Title: Mycolicibacterium smegmatis mfd Transcription-repair-coupling factor [A0R3C5]

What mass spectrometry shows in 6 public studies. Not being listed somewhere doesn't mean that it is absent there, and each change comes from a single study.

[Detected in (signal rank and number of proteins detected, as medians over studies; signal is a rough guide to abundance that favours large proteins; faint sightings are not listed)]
cultured cells  #840 of 3600 (5 studies, 500 to 890)

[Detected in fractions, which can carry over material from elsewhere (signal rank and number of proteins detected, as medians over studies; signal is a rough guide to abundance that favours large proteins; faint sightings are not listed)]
cultured cells, soluble fraction  #150 of 1600 (1 study)
cultured cells, ribosomes  #420 of 3100 (1 study)

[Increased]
ΔaltRP deletion vs ΔaltRP complemented with the altRP operon, zinc-limited [cell lysates of Mycolicibacterium smegmatis mc2155 cultured in Sauton's medium without zinc supplementation]: 1.8× (n=5)